**Angiotensinogen (Agt) in Rattus norvegicus**

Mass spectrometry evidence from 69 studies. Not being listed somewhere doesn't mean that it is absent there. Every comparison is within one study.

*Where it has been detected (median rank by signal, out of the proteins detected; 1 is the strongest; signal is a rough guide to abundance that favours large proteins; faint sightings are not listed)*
cerebrospinal fluid; no. 22 of 730 (2 studies, 18 to 26)
urine; no. 130 of 1900 (1 study)
blood plasma; no. 71 of 230 (3 studies, 57 to 100)
cerebellar white matter; no. 450 of 4900 (1 study)
cerebellum molecular layer; no. 520 of 5100 (1 study)
saliva; no. 160 of 360 (1 study)
bronchoalveolar lavage fluid; no. 250 of 470 (1 study)
right atrium; no. 1000 of 5700 (1 study)
lung; no. 980 of 5100 (3 studies, 840 to 1400)
left atrium; no. 1000 of 5600 (1 study)
kidney; no. 1100 of 4000 (6 studies, 850 to 1900)
trigeminal ganglion; no. 1200 of 4800 (1 study)
left ventricle; no. 1300 of 5400 (1 study)
NR8383 macrophages; no. 680 of 1300 (1 study)
right ventricle; no. 1400 of 5300 (1 study)
heart; no. 1300 of 4300 (8 studies, middle half 1100 to 1700)
neurointermediate lobe of pituitary; no. 1800 of 7400 (2 studies, 1600 to 2000)
heart left ventricle; no. 1200 of 3300 (4 studies, 680 to 1300)
lateral septum; no. 1500 of 3800 (1 study)
blood; no. 940 of 1400 (1 study)
primary hepatocytes; no. 1200 of 2200 (1 study)
liver; no. 1500 of 3300 (13 studies, middle half 1200 to 1600)
medial amygdala; no. 1800 of 4500 (1 study)
testis; no. 1500 of 3000 (4 studies, 1200 to 3300)
cochlea; no. 1200 of 2000 (1 study)
skeletal muscle; no. 1400 of 2600 (2 studies, 1100 to 1700)
spinal cord; no. 2100 of 5500 (4 studies, 1300 to 2700)
visual cortex; no. 1300 of 1900 (1 study)
brain; no. 1700 of 3400 (6 studies, 1000 to 2800)
heart ventricle; no. 1400 of 2100 (1 study)
kidney tubules; no. 2400 of 5900 (1 study)
NR8383 cells; no. 1900 of 3700 (2 studies, 770 to 3000)
submandibular gland; no. 2200 of 4700 (1 study)
hippocampus; no. 2400 of 4600 (8 studies, middle half 2000 to 3200)
nucleus accumbens; no. 2800 of 5900 (2 studies, 1700 to 4000)
frontal cortex; no. 2800 of 5800 (2 studies, 2700 to 2900)
prostate; no. 2300 of 3900 (1 study)
glomerulus; no. 3700 of 6200 (1 study)
heart primordium; no. 4600 of 7200 (1 study)
primitive heart tube; no. 4800 of 7100 (1 study)

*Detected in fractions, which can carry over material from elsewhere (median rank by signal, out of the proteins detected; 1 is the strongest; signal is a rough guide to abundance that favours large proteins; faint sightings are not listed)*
primary hepatocytes, culture medium; no. 32 of 720 (1 study)
NR8383 macrophages, culture medium; no. 54 of 540 (1 study)
urine, extracellular vesicles; no. 55 of 410 (1 study)
NR8383 cells, culture medium; no. 78 of 780 (1 study)

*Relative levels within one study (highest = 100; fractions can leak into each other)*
heart 100, kidney 79, lung 71, liver 69, down to spleen 17
lung 100, kidney 84, skeletal muscle 38, testis 16

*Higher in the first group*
4 h after 13.5 min ischemia-reperfusion vs early time point, without preconditioning — left ventricular myocardium of adult male Sprague-Dawley rats — 2.9-fold (n=8)
3 h after oleic acid vs before treatment — lung tissue of rats — 3.8-fold (n=3)
6 h after oleic acid vs before treatment — lung tissue of rats — 3.4-fold (n=3)
cryoapplication spinal cord injury site vs intact (15 h) — spinal cord of adult Sprague-Dawley rats — 5.9-fold (n=2)

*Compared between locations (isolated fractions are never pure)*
synaptic vesicle fraction vs synaptosome fraction — Rattus norvegicus brain — quantified only in Synaptic vesicles (n=3)
defect callus with scaffold vs contralateral bone, non-diabetic rats, 21 days — femoral bone tissue of rats — 1.8-fold higher (n=4)
defect callus with scaffold vs contralateral bone, diabetic rats, 21 days — femoral bone tissue of rats — 1.4-fold higher (n=4)
tubules vs glomeruli, after ex vivo perifusion — Rattus norvegicus — 3.1-fold higher (n=3)
liver vs brain — Rattus norvegicus — 3.1-fold higher (n=8, technical repeats)
leg muscle vs kidney — Rattus norvegicus — 2.1-fold lower (n=4)
testis vs kidney — Rattus norvegicus — 5.1-fold lower (n=4)